## Rattus norvegicus Barrier-to-autointegration factor (Banf1)

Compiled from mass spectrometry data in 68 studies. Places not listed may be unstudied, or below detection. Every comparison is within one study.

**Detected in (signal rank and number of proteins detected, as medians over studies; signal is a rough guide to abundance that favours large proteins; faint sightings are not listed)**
  atrial cardiomyocytes [#190 of 4400 (1 study)]
  thymus [#220 of 3800 (1 study)]
  blood [#150 of 1400 (1 study)]
  spleen [#230 of 2600 (1 study)]
  INS-1 832/13 cells [#310 of 3200 (1 study)]
  ovary [#270 of 2400 (1 study)]
  glomerulus [#480 of 6200 (1 study)]
  INS-1 cells [#420 of 4600 (1 study)]
  muscle [#260 of 1400 (1 study)]
  skeletal muscle [#360 of 2600 (2 studies, 240 to 470)]
  bone marrow mesenchymal stromal cells [#600 of 7300 (1 study)]
  testis [#400 of 3000 (4 studies, 360 to 640)]
  lung [#530 of 5100 (3 studies, 360 to 540)]
  cortical neurons [#580 of 4700 (1 study)]
  C6 cells [#340 of 1100 (2 studies, 280 to 410)]
  heart [#740 of 4300 (8 studies, middle half 680 to 1500)]
  kidney tubules [#880 of 5900 (1 study)]
  prostate [#730 of 3900 (1 study)]
  plantaris muscle [#400 of 1100 (1 study)]
  cerebral cortex [#800 of 3900 (1 study)]
  astrocytes [#780 of 3700 (1 study)]
  kidney [#840 of 4000 (6 studies, 660 to 1800)]
  heart ventricle [#650 of 2100 (1 study)]
  colon [#610 of 1800 (1 study)]
  oligodendrocyte precursor cells [#940 of 3400 (1 study)]
  submandibular gland [#1100 of 4700 (1 study)]
  biotube graft [#750 of 1600 (1 study)]
  right atrium [#1500 of 5700 (1 study)]
  INS-1E cells [#1600 of 6300 (2 studies, 840 to 2400)]
  PC12 cells [#1200 of 3600 (3 studies, 530 to 1400)]
  RCS cells [#1200 of 3400 (1 study)]
  left atrium [#1600 of 5600 (1 study)]
  heart left ventricle [#1300 of 3300 (4 studies, 640 to 1900)]
  medial prefrontal cortex [#1600 of 4500 (1 study)]
  brain [#1300 of 2800 (5 studies, 920 to 1400)]
  right ventricle [#1800 of 5300 (1 study)]
  left ventricle [#1900 of 5400 (1 study)]
  neurointermediate lobe of pituitary [#2300 of 7400 (2 studies, 2000 to 2600)]
  liver [#1500 of 3400 (9 studies, middle half 1100 to 2100)]
  neocortex [#1500 of 3300 (1 study)]
  cardiac fibroblasts [#1500 of 2800 (1 study)]
  medial amygdala [#2000 of 4500 (1 study)]
  cardiomyocytes [#2000 of 4200 (2 studies, 1600 to 2400)]
  hippocampus [#2400 of 4800 (5 studies, 1200 to 4900)]
  nucleus accumbens [#2800 of 5900 (2 studies, 1300 to 4400)]
  spinal cord [#2600 of 4600 (2 studies, 2000 to 3200)]
  frontal cortex [#3600 of 6700 (1 study)]
  Sertoli cells [#2900 of 4400 (1 study)]
  trigeminal ganglion [#3200 of 4800 (1 study)]

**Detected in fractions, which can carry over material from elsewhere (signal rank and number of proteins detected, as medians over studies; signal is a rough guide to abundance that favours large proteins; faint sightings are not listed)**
  spermatids, manchette [#120 of 1700 (1 study)]
  liver, microsomes [#1400 of 5400 (1 study)]
  INS-1E cells, nucleus [#2800 of 9300 (1 study)]

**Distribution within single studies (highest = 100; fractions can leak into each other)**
  skeletal muscle 100, spleen 79, testis 54, lung 51, down to brain 13
  fractions of INS-1E cells: cytoplasm 100, whole 84, nucleus 66, membranes 37

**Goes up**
  Torin1 vs untreated, wild type [rat RCS chondrosarcoma cells]: 1.7× (n=4)

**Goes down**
  TNBS-induced ulcerative colitis vs untreated control [colon tissue of rats]: 2.1× (n=3)
  Torin1 vs untreated, Tex264 knockout [rat RCS chondrosarcoma cells]: 2.5× (n=4)

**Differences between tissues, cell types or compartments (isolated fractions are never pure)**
  brain vs liver [Rattus norvegicus]: 1.6× higher (n=3)
  C6 glioma cells vs astrocytes [Rattus norvegicus]: 2.3× higher (n=11)
  membrane fraction vs total lysate [Rattus norvegicus INS-1E cells]: 2.8× lower (n=3)
  kidney vs liver [Rattus norvegicus]: 1.7× higher (n=3)
  skeletal muscle vs liver, both fresh frozen [Rattus norvegicus]: 8.3× higher (n=4)
  skeletal muscle vs heart [Rattus norvegicus]: 3.3× higher (n=8, technical repeats)
  leg muscle vs kidney [Rattus norvegicus]: 1.9× higher (n=4)
  testis vs liver, both fresh frozen [Rattus norvegicus]: 5.4× higher (n=4)
  testis vs kidney [Rattus norvegicus]: 1.8× higher (n=4)
  testis vs liver [Rattus norvegicus]: 3.6× higher (n=3)